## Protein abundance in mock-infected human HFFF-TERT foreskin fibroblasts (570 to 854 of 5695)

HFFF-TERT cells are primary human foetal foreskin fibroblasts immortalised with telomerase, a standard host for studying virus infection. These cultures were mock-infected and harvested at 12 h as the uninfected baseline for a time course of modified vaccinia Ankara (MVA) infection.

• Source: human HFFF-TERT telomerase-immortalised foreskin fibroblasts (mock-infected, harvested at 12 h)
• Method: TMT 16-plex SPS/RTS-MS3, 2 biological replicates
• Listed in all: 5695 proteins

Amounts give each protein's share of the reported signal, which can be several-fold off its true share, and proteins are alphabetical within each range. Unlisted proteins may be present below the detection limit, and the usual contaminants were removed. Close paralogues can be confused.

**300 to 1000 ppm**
gene,name
ABCF2,ATP-binding cassette sub-family F member 2
ACIN1,Apoptotic chromatin condensation inducer in the nucleus
ACO1,Cytoplasmic aconitate hydratase
ACSL4,Long-chain-fatty-acid--CoA ligase 4
ADK,Adenosine kinase
AHNAK2,Protein AHNAK2
AIMP1,Aminoacyl tRNA synthase complex-interacting multifunctional protein 1
AKAP13,A-kinase anchor protein 13
ALCAM,CD166 antigen
ALDH9A1,4-trimethylaminobutyraldehyde dehydrogenase
ANXA11,Annexin A11
ANXA7,Annexin A7
AP1B1,AP-1 complex subunit beta-1
AP1G1,AP-1 complex subunit gamma-1
AP2A2,AP-2 complex subunit alpha-2
API5,Apoptosis inhibitor 5
APMAP,Adipocyte plasma membrane-associated protein
ARHGAP1,Rho GTPase-activating protein 1
ARHGAP18,Rho GTPase-activating protein 18
ARHGDIA,Rho GDP-dissociation inhibitor 1
ARL3,ADP-ribosylation factor-like protein 3
ARPC1B,Actin-related protein 2/3 complex subunit 1B
ARPC3,Actin-related protein 2/3 complex subunit 3
ARPC4,Actin-related protein 2/3 complex subunit 4
ATP1A1,Sodium/potassium-transporting ATPase subunit alpha-1
ATP5PD,"ATP synthase peripheral stalk subunit d, mitochondrial"
ATP5PO,"ATP synthase peripheral stalk subunit OSCP, mitochondrial"
ATP6V1A,V-type proton ATPase catalytic subunit A
ATP6V1C1,V-type proton ATPase subunit C 1
ATXN10,Ataxin-10
BAZ1B,Tyrosine-protein kinase BAZ1B
BCAP31,B-cell receptor-associated protein 31
BTF3,Transcription factor BTF3
CAP2,Adenylyl cyclase-associated protein 2
CAPNS1,Calpain small subunit 1
CAPZA1,F-actin-capping protein subunit alpha-1
CARS1,"Cysteine--tRNA ligase, cytoplasmic"
CAV1,Caveolin-1
CAVIN3,Caveolae-associated protein 3
CCAR2,Cell cycle and apoptosis regulator protein 2
CD44,CD44 antigen
CFL2,Cofilin-2
CLIP1,CAP-Gly domain-containing linker protein 1
CMPK1,UMP-CMP kinase
CNDP2,Cytosolic non-specific dipeptidase
CNOT1,CCR4-NOT transcription complex subunit 1
COMT,Catechol O-methyltransferase
COPS4,COP9 signalosome complex subunit 4
COPS5,COP9 signalosome complex subunit 5
CORO1B,Coronin-1B
CPNE3,Copine-3
CSPG4,Chondroitin sulfate proteoglycan 4
CTNNB1,Catenin beta-1
CTPS1,CTP synthase 1
CTSB,Cathepsin B
CYB5R3,NADH-cytochrome b5 reductase 3
CYCS,Cytochrome c
CYFIP1,Cytoplasmic FMR1-interacting protein 1
DAB2,Disabled homolog 2
DBI,Acyl-CoA-binding protein
DBN1,Drebrin
DCTN2,Dynactin subunit 2
DDOST,Dolichyl-diphosphooligosaccharide--protein glycosyltransferase 48 kDa subunit
DDT,D-dopachrome decarboxylase
DEK,Protein DEK
DLD,"Dihydrolipoyl dehydrogenase, mitochondrial"
DLST,"Dihydrolipoyllysine-residue succinyltransferase component of 2-oxoglutarate dehydrogenase complex, mitochondrial"
DNAJA2,DnaJ homolog subfamily A member 2
DNAJC8,DnaJ homolog subfamily C member 8
DNM2,Dynamin-2
DNMT1,DNA (cytosine-5)-methyltransferase 1
DPP3,Dipeptidyl peptidase 3
DTYMK,Thymidylate kinase
ECHS1,"Enoyl-CoA hydratase, mitochondrial"
EFHD2,EF-hand domain-containing protein D2
EHD1,EH domain-containing protein 1
EIF2A,Eukaryotic translation initiation factor 2A
EIF2AK2,"Interferon-induced, double-stranded RNA-activated protein kinase"
EIF2B1,Translation initiation factor eIF2B subunit alpha
EIF2S1,Eukaryotic translation initiation factor 2 subunit 1
EIF2S3,Eukaryotic translation initiation factor 2 subunit 3
EIF4B,Eukaryotic translation initiation factor 4B
ELOB,Elongin-B
EPS8,Epidermal growth factor receptor kinase substrate 8
ERAP1,Endoplasmic reticulum aminopeptidase 1
ERAP2,Endoplasmic reticulum aminopeptidase 2
ERLIN1,Erlin-1
ESD,S-formylglutathione hydrolase
ETFA,"Electron transfer flavoprotein subunit alpha, mitochondrial"
ETFB,Electron transfer flavoprotein subunit beta
FHL1,Four and a half LIM domains protein 1
FHL2,Four and a half LIM domains protein 2
FIS1,Mitochondrial fission 1 protein
FKBP9,Peptidyl-prolyl cis-trans isomerase FKBP9
FUBP1,Far upstream element-binding protein 1
GBE1,"1,4-alpha-glucan-branching enzyme"
GLG1,Golgi apparatus protein 1
GLS,"Glutaminase kidney isoform, mitochondrial"
GOLGA3,Golgin subfamily A member 3
GPNMB,Transmembrane glycoprotein NMB
GREM1,Gremlin-1
GRPEL1,"GrpE protein homolog 1, mitochondrial"
GSTK1,Glutathione S-transferase kappa 1
GSTM2,Glutathione S-transferase Mu 2
GTPBP4,GTP-binding protein 4
HARS1,"Histidine--tRNA ligase, cytoplasmic"
HCFC1,Host cell factor 1
HGS,Hepatocyte growth factor-regulated tyrosine kinase substrate
HMGB1,High mobility group protein B1
HNRNPA1,Heterogeneous nuclear ribonucleoprotein A1
HNRNPD,Heterogeneous nuclear ribonucleoprotein D0
HNRNPH1,Heterogeneous nuclear ribonucleoprotein H
HNRNPUL1,Heterogeneous nuclear ribonucleoprotein U-like protein 1
HPRT1,Hypoxanthine-guanine phosphoribosyltransferase
HSD17B10,3-hydroxyacyl-CoA dehydrogenase type-2
HSPA2,Heat shock-related 70 kDa protein 2
HSPG2,Basement membrane-specific heparan sulfate proteoglycan core protein
IDE,Insulin-degrading enzyme
IFI16,Gamma-interferon-inducible protein 16
IGF2R,Cation-independent mannose-6-phosphate receptor
IKBIP,Inhibitor of nuclear factor kappa-B kinase-interacting protein
ILF2,Interleukin enhancer-binding factor 2
INF2,Inverted formin-2
IQGAP3,Ras GTPase-activating-like protein IQGAP3
ITPA,Inosine triphosphate pyrophosphatase
KHDRBS1,"KH domain-containing, RNA-binding, signal transduction-associated protein 1"
LAMB1,Laminin subunit beta-1
LAMP1,Lysosome-associated membrane glycoprotein 1
LARP1,La-related protein 1
LETM1,Mitochondrial proton/calcium exchanger protein
LONP1,"Lon protease homolog, mitochondrial"
LRRFIP1,Leucine-rich repeat flightless-interacting protein 1
LTA4H,Leukotriene A-4 hydrolase
MACROH2A1,Core histone macro-H2A.1
MANF,Mesencephalic astrocyte-derived neurotrophic factor
MAPK1,Mitogen-activated protein kinase 1
MARS1,"Methionine--tRNA ligase, cytoplasmic"
METAP2,Methionine aminopeptidase 2
MPRIP,Myosin phosphatase Rho-interacting protein
MSH6,DNA mismatch repair protein Msh6
MT2A,Metallothionein-2
MYH14,Myosin-14
MYL12B,Myosin regulatory light chain 12B
MYO5A,Unconventional myosin-Va
NAA50,N-alpha-acetyltransferase 50
NAP1L4,Nucleosome assembly protein 1-like 4
NDC80,Kinetochore protein NDC80 homolog
NEK7,Serine/threonine-protein kinase Nek7
NEXN,Nexilin
NNMT,Nicotinamide N-methyltransferase
NOP56,Nucleolar protein 56
NOP58,Nucleolar protein 58
NRDC,Nardilysin
NSUN2,RNA cytosine C(5)-methyltransferase NSUN2
NUP205,Nuclear pore complex protein Nup205
NUTF2,Nuclear transport factor 2
OGDH,2-oxoglutarate dehydrogenase complex component E1
OXSR1,Serine/threonine-protein kinase OSR1
P3H1,Prolyl 3-hydroxylase 1
P4HA2,Prolyl 4-hydroxylase subunit alpha-2
PAFAH1B1,Platelet-activating factor acetylhydrolase IB subunit beta
PAK2,Serine/threonine-protein kinase PAK 2
PALLD,Palladin
PAPSS2,Bifunctional 3'-phosphoadenosine 5'-phosphosulfate synthase 2
PARP4,Protein mono-ADP-ribosyltransferase PARP4
PCBP2,Poly(rC)-binding protein 2
PCMT1,Protein-L-isoaspartate(D-aspartate) O-methyltransferase
PDCD11,Protein RRP5 homolog
PDHB,"Pyruvate dehydrogenase E1 component subunit beta, mitochondrial"
PFKL,"ATP-dependent 6-phosphofructokinase, liver type"
PGK2,Phosphoglycerate kinase 2
PGLS,6-phosphogluconolactonase
PICALM,Phosphatidylinositol-binding clathrin assembly protein
PITPNB,Phosphatidylinositol transfer protein beta isoform
PNP,Purine nucleoside phosphorylase
POGLUT3,Protein O-glucosyltransferase 3
PPFIBP1,Liprin-beta-1
PPID,Peptidyl-prolyl cis-trans isomerase D
PPP1CA,Serine/threonine-protein phosphatase PP1-alpha catalytic subunit
PPP1R12A,Protein phosphatase 1 regulatory subunit 12A
PREP,Prolyl endopeptidase
PRKAR1A,cAMP-dependent protein kinase type I-alpha regulatory subunit
PRPF6,Pre-mRNA-processing factor 6
PRRC2C,Protein PRRC2C
PSMA5,Proteasome subunit alpha type-5
PSMB7,Proteasome subunit beta type-7
PSMC6,26S proteasome regulatory subunit 10B
PSMD3,26S proteasome non-ATPase regulatory subunit 3
PSME2,Proteasome activator complex subunit 2
PTBP1,Polypyrimidine tract-binding protein 1
PUF60,Poly(U)-binding-splicing factor PUF60
RAB18,Ras-related protein Rab-18
RAB1A,Ras-related protein Rab-1A
RAB5C,Ras-related protein Rab-5C
RAB8B,Ras-related protein Rab-8B
RAD23B,UV excision repair protein RAD23 homolog B
RAI14,Ankycorbin
RALY,RNA-binding protein Raly
RANBP1,Ran-specific GTPase-activating protein
RAP1GDS1,Rap1 GTPase-GDP dissociation stimulator 1
RBBP7,Histone-binding protein RBBP7
RCN1,Reticulocalbin-1
RMDN1,Regulator of microtubule dynamics protein 1
RNH1,Ribonuclease inhibitor
RO60,RNA-binding protein RO60
RPA1,Replication protein A 70 kDa DNA-binding subunit
RPL11,Large ribosomal subunit protein uL5
RPL12,Large ribosomal subunit protein uL11
RPL15,Large ribosomal subunit protein eL15
RPL21,Large ribosomal subunit protein eL21
RPL30,Large ribosomal subunit protein eL30
RPL34,Large ribosomal subunit protein eL34
RPL38,Large ribosomal subunit protein eL38
RPN2,Dolichyl-diphosphooligosaccharide--protein glycosyltransferase subunit 2
RPS11,Small ribosomal subunit protein uS17
RPS15A,Small ribosomal subunit protein uS8
RPS5,Small ribosomal subunit protein uS7
RPS8,Small ribosomal subunit protein eS8
RSU1,Ras suppressor protein 1
S100A10,Protein S100-A10
SAFB2,Scaffold attachment factor B2
SAR1A,Small COPII coat GTPase SAR1A
SBDS,Ribosome maturation protein SBDS
SCFD1,Sec1 family domain-containing protein 1
SF3A3,Splicing factor 3A subunit 3
SKIC3,Superkiller complex protein 3
SLC25A3,Solute carrier family 25 member 3
SLC3A2,Amino acid transporter heavy chain SLC3A2
SLK,STE20-like serine/threonine-protein kinase
SMCHD1,Structural maintenance of chromosomes flexible hinge domain-containing protein 1
SMS,Spermine synthase
SNX5,Sorting nexin-5
SOD1,Superoxide dismutase [Cu-Zn]
SPATS2L,SPATS2-like protein
SRM,Spermidine synthase
SRP68,Signal recognition particle subunit SRP68
SRP72,Signal recognition particle subunit SRP72
SSRP1,FACT complex subunit SSRP1
STAT3,Signal transducer and activator of transcription 3
STK10,Serine/threonine-protein kinase 10
SUB1,Activated RNA polymerase II transcriptional coactivator p15
SUCLA2,"Succinate--CoA ligase [ADP-forming] subunit beta, mitochondrial"
SYNE2,Nesprin-2
TCOF1,Treacle protein
THRAP3,Thyroid hormone receptor-associated protein 3
TMED10,Transmembrane emp24 domain-containing protein 10
TMEM263,Transmembrane protein 263
TMPO,"Lamina-associated polypeptide 2, isoform alpha"
TNKS1BP1,182 kDa tankyrase-1-binding protein
TNS3,Tensin-3
TOMM34,Mitochondrial import receptor subunit TOM34
TOMM70,Mitochondrial import receptor subunit TOM70
TP53BP1,TP53-binding protein 1
TRIO,Triple functional domain protein
TRIOBP,TRIO and F-actin-binding protein
TRIP11,Thyroid receptor-interacting protein 11
TUBB,Tubulin beta chain
TWF1,Twinfilin-1
TWF2,Twinfilin-2
TXLNA,Alpha-taxilin
TXNL1,Thioredoxin-like protein 1
TXNRD1,"Thioredoxin reductase 1, cytoplasmic"
U2AF2,Splicing factor U2AF 65 kDa subunit
UFL1,E3 UFM1-protein ligase 1
USP15,Ubiquitin carboxyl-terminal hydrolase 15
USP9X,Ubiquitin carboxyl-terminal hydrolase 9X
VAPA,Vesicle-associated membrane protein-associated protein A
VASP,Vasodilator-stimulated phosphoprotein
VBP1,Prefoldin subunit 3
WARS1,"Tryptophan--tRNA ligase, cytoplasmic"
YWHAB,14-3-3 protein beta/alpha
YWHAH,14-3-3 protein eta
YWHAQ,14-3-3 protein theta

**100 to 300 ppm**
symbol,protein
ANLN,Anillin
CDV3,Protein CDV3 homolog
CHORDC1,Cysteine and histidine-rich domain-containing protein 1
DDX39A,ATP-dependent RNA helicase DDX39A
EIF3G,Eukaryotic translation initiation factor 3 subunit G
ERP44,Endoplasmic reticulum resident protein 44
HMGCS1,"Hydroxymethylglutaryl-CoA synthase, cytoplasmic"
IDI1,Isopentenyl-diphosphate Delta-isomerase 1
MRE11,Double-strand break repair protein MRE11
PBK,Lymphokine-activated killer T-cell-originated protein kinase
TXNDC12,Thioredoxin domain-containing protein 12
USP47,Ubiquitin carboxyl-terminal hydrolase 47